# Proteome of proliferating primary mouse myoblasts from gastrocnemius muscle (DMSO vehicle, 24 h) (rows 1–373 of 4112)

Myoblasts were isolated from mouse gastrocnemius muscle and expanded on Matrigel-coated plates in growth medium. This culture received only the DMSO vehicle for 24 h. It serves as the proliferating reference against which inhibitor-induced differentiation is judged. Myoblasts are activated muscle stem cell progeny that divide before exiting the cell cycle and fusing into multinucleated myotubes.

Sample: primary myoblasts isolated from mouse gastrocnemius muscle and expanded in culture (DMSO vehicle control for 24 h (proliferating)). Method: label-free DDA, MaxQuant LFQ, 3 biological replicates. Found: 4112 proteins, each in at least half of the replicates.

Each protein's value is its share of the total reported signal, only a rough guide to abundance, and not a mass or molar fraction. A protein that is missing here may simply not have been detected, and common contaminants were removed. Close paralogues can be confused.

Vim: 4.3%; Actg1: 2.9%; Hist1h2bp/H2bc12/H2bc3/…: 2.1%; H4c1: 1.8%; Lmna: 1.4%; Plec: 1.4%; Hspa8: 1%; Hspa5: 1%; Ahnak: 0.96%.
Anxa2: 0.92%; H3c1: 0.86%; Hspd1: 0.86%; Atp5f1b: 0.84%; Atp5f1a: 0.83%; Eef1a1: 0.74%; Npm1: 0.73%; Anxa6: 0.73%; H2ax: 0.71%.
H1-2: 0.71%; Ncl: 0.7%; Hsp90b1: 0.67%; Des: 0.63%; Anxa1: 0.63%; Serpinh1: 0.6%; Pdia3: 0.6%; Hnrnpa2b1: 0.6%; Hsp90ab1: 0.59%.
Myh3: 0.56%; Mdh2: 0.55%; Hspa9: 0.54%; Myh9: 0.53%; Hnrnpa1: 0.51%; Hnrnpu: 0.51%; Lgals1: 0.51%; H2aj/Hist1h2ap/Hist1h2ao/…: 0.49%; P4hb: 0.44%.
Pkm: 0.43%; Gapdh: 0.43%; Slc25a4: 0.42%; Cse1l: 0.41%; Calr: 0.39%; Hnrnpa3: 0.38%; Flna: 0.38%; Mybbp1a: 0.34%; H1-5: 0.34%.
Eef2: 0.34%; Tuba1a: 0.33%; Tubb4b/Tubb4a: 0.31%; Vcp: 0.3%; Nes: 0.3%; Hnrnpm: 0.29%; Chd2: 0.28%; Eno1: 0.28%; Ddx5: 0.26%.
Rpl4: 0.26%; Hnrnpk: 0.26%; Flnc: 0.25%; Rpl6: 0.25%; Hspe1: 0.25%; Rps3a: 0.25%; Sfpq: 0.24%; Cfl1: 0.24%; Rps4x: 0.23%.
Got2: 0.23%; Aco2: 0.22%; Rack1: 0.22%; Anxa5: 0.22%; Rpl3: 0.22%; Canx: 0.22%; Ddx21: 0.21%; Ppia: 0.21%; Rps3: 0.21%.
Rpl7a: 0.21%; Hnrnpl: 0.2%; S100a6: 0.2%; Pdia6: 0.2%; Myof: 0.2%; Nup205: 0.19%; Cltc: 0.19%; Hnrnpc: 0.19%; Rrbp1: 0.19%.
Rps2: 0.19%; Cs: 0.19%; Rpsa: 0.18%; Rps8: 0.18%; Slc25a5: 0.18%; Rpl19: 0.18%; Msn: 0.18%; Rpl13: 0.18%; Vdac1: 0.17%.
Acta1: 0.17%; Tufm: 0.17%; Ckap4: 0.17%; Rps19: 0.17%; Sdha: 0.16%; Dhx9: 0.16%; Shmt2: 0.16%; Aldoa: 0.16%; Hsp90aa1: 0.16%.
Hnrnpab: 0.16%; Pdia4: 0.16%; Rps16: 0.16%; Ogdh: 0.16%; Hnrnph1: 0.16%; Rps6: 0.16%; Lmnb1: 0.15%; Atp5pd: 0.15%; Rpn1: 0.15%.
Rpl8: 0.15%; Rps27a: 0.15%; Sptan1: 0.15%; Rps18: 0.15%; Idh2: 0.15%; Slc25a3: 0.15%; Rpl7: 0.15%; Aldh2: 0.14%; Actn1: 0.14%.
Rpl15: 0.14%; Ganab: 0.14%; Actn4: 0.14%; Phb2: 0.14%; Nono: 0.14%; Idh3a: 0.14%; Phb1: 0.14%; Rps7: 0.14%; Ywhae: 0.14%.
Rplp2: 0.14%; Snd1: 0.14%; Tln1: 0.14%; Rpl12: 0.14%; Eif4a1: 0.14%; Rps11: 0.14%; Matr3: 0.14%; Flnb: 0.13%; Atp2a2: 0.13%.
Uqcrc1: 0.13%; Rplp0: 0.13%; Rps9: 0.13%; Lrpprc: 0.13%; Tpm2: 0.13%; Rpl5: 0.13%; Vdac2: 0.13%; Trim28: 0.12%; Uqcrc2: 0.12%.
Hnrnpd: 0.12%; Rpl27: 0.12%; Lrrc59: 0.12%; Rps15: 0.12%; Rps13: 0.12%; Pabpc1: 0.12%; Ywhaz: 0.12%; Rpl18: 0.12%; Glud1: 0.12%.
Rtn4: 0.12%; Atp1a1: 0.12%; Rpl10/Rpl10l: 0.12%; Serbp1: 0.12%; Prdx1: 0.11%; Ddx39b: 0.11%; Hnrnpa0: 0.11%; Sptbn1: 0.11%; Rpl11: 0.11%.
Ppib: 0.11%; S100a11: 0.11%; Sf3b1: 0.11%; Hnrnpf: 0.11%; Lamb1: 0.11%; Rbmxl1: 0.11%; Ldha: 0.11%; Immt: 0.11%; H1-1: 0.11%.
Atp5po: 0.11%; Rpl23a: 0.11%; Hyou1: 0.11%; Tpr: 0.11%; Cct2: 0.11%; Atp5f1c: 0.1%; Rpl10a: 0.1%; Snrnp200: 0.1%; Eef1g: 0.1%.
Prpf8: 0.1%; Syncrip: 0.1%; Rpl17: 0.1%; Rpl32: 0.1%; Eif3a: 0.1%; Rps10: 0.1%; Ran: 0.1%; Hadha: 0.1%; Trap1: 0.099%.
Calm3/Calm2/Calm1/…: 0.099%; Rpl26: 0.099%; Ddx3x/D1Pas1: 0.098%; Atp5pb: 0.098%; Ktn1: 0.097%; Tpm1: 0.096%; Lama1: 0.095%; Cct3: 0.095%; Rps14: 0.094%.
Nme1: 0.093%; Rpl24: 0.093%; Fbl: 0.093%; Kpnb1: 0.093%; Rps12: 0.092%; Cct8: 0.092%; Pgk1: 0.092%; Rpl18a: 0.091%; Lrp1: 0.09%.
Dync1h1: 0.09%; Hmga1: 0.09%; Rps5: 0.089%; Rpl28: 0.089%; Rpl30: 0.089%; Fh: 0.088%; Calu: 0.088%; Myh1: 0.087%; Srsf1: 0.087%.
Top1: 0.086%; Rbbp4: 0.085%; Dld: 0.085%; Cox4i1: 0.085%; Rpl14: 0.085%; Vapa: 0.084%; Cox5a: 0.084%; Nop56: 0.083%; Tardbp: 0.082%.
Coro1c: 0.081%; Fasn: 0.08%; Eftud2: 0.08%; Fscn1: 0.08%; Psmd2: 0.079%; Rps17: 0.079%; Pitrm1: 0.079%; Numa1: 0.079%; H1-4: 0.077%.
Alox5: 0.076%; Esyt1: 0.076%; Pfn1: 0.075%; Cct6a: 0.075%; Rsl1d1: 0.075%; Hdlbp: 0.075%; Elavl1: 0.074%; Fus: 0.074%; Tagln2: 0.074%.
Rps20: 0.074%; Lamc1: 0.074%; Ptbp1: 0.073%; Myl11: 0.073%; Chd4: 0.072%; Etfa: 0.072%; Tcp1: 0.072%; Rpl35a: 0.072%; Psap: 0.072%.
Tmsb10: 0.072%; Rpl27a: 0.072%; Hspg2: 0.072%; Cct5: 0.072%; Cct7: 0.071%; Ndufs1: 0.071%; Rpl23: 0.071%; S100a10: 0.071%; Ctnna1: 0.07%.
Wfs1: 0.07%; Rpl13a: 0.07%; Rpn2: 0.07%; Mtco2: 0.069%; Tpt1: 0.069%; Pdha1: 0.068%; Rpl31: 0.068%; Pcbp1: 0.068%; Txndc5: 0.068%.
Rpl34: 0.067%; Mthfd1l: 0.067%; Prpf19: 0.067%; Rps23: 0.067%; Stip1: 0.067%; Vcl: 0.067%; Sf3b3: 0.067%; Tmpo: 0.066%; Anxa4: 0.066%.
Rpl21: 0.066%; Rps28: 0.066%; Igf2r: 0.066%; Thrap3: 0.066%; Rps25: 0.066%; Hmgb1: 0.066%; Oat: 0.066%; Wdr1: 0.066%; Hspa4: 0.065%.
Srrm2: 0.065%; Ncam1: 0.065%; Pa2g4: 0.065%; Rps26: 0.065%; Gnb2: 0.064%; Fn1: 0.064%; Esd: 0.064%; Lmnb2: 0.064%; Nid1: 0.064%.
Itgb1: 0.063%; Eif5a: 0.062%; Idh3b: 0.062%; Erh: 0.061%; Cttn: 0.061%; Actn2: 0.061%; Cct4: 0.061%; Rab7a: 0.06%; Uqcrfs1: 0.06%.
Ctsb: 0.06%; Anxa3: 0.059%; Hmgn2: 0.059%; H2az2/H2az1: 0.059%; Slc25a24: 0.058%; Gpd2: 0.058%; Cycs: 0.058%; Acadl: 0.058%; Cox6b1: 0.058%.
Prkcsh: 0.058%; Tpi1: 0.057%; Ahcy: 0.057%; Raly: 0.057%; Aldh18a1: 0.057%; Ppp1ca: 0.057%; Uggt1: 0.057%; Rps15a: 0.057%; Tubb5: 0.057%.
Snrnp70: 0.057%; Ddost: 0.057%; Macf1: 0.057%; Nop58: 0.057%; Tpm4: 0.056%; Snrpd3: 0.056%; Iqgap1: 0.056%; H3-3a/H3-5: 0.056%; Myl6: 0.056%.
Uba1: 0.056%; Ilf3: 0.055%; Dlst: 0.055%; Vdac3: 0.055%; Sf3a1: 0.055%; Rpl29: 0.055%; Rab1a: 0.054%; Ctnnb1: 0.054%; Nolc1: 0.054%.
Rpl9: 0.054%; Rpl37a: 0.053%; Gnai2: 0.053%; Rpl35: 0.053%; Psmc2: 0.053%; Gpi: 0.052%; G3bp1: 0.052%; Dhx15: 0.052%; Ssb: 0.052%.
Smarca5: 0.052%; Sf3b2: 0.051%; Sdhb: 0.051%; Prmt1: 0.051%; Ywhag: 0.051%; Psmd1: 0.051%; Cat: 0.05%; Eif4a3: 0.05%; Cap1: 0.05%.
Hadhb: 0.049%; Eef1d: 0.049%; Rplp1: 0.049%; Cald1: 0.049%; Rps29: 0.049%; Nme2: 0.048%; Khsrp: 0.048%; Sod1: 0.048%; Ybx1: 0.048%.
Pdhb: 0.048%; Cox6c: 0.048%; Ndufv1: 0.048%; Caprin1: 0.048%.

Values are each protein's share of total measured intensity, not absolute amounts. Intermediate filament proteins typical of muscle precursors, vimentin, desmin and nestin, rank high alongside histones, chaperones and nuclear lamina proteins. Embryonic myosin (Myh3) is also prominent, which suggests that some cells in the culture had already begun to differentiate spontaneously.